Danio rerio Exportin-T (xpot) [Q5SPJ8]

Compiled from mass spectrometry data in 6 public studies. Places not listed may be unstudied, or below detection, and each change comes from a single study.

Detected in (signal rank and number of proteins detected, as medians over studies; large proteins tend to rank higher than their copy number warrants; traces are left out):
retina  #380 of 1300 (1 study)
sperm  #1600 of 4700 (1 study)
gastrointestinal tract  #1100 of 1700 (1 study)
PAC2 cells  #2900 of 6400 (1 study)
larval trunk  #3500 of 6800 (1 study)
larva  #3600 of 6000 (1 study)

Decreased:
zebrafish PAC2 embryonic cell line cultured cells | day 28 (late stationary phase) vs day 4 (early exponential phase) | 1.8× (n=3)
zebrafish PAC2 embryonic cell line cultured cells | day 18 (early stationary phase) vs day 7 (mid-exponential phase) | 1.6× (n=3)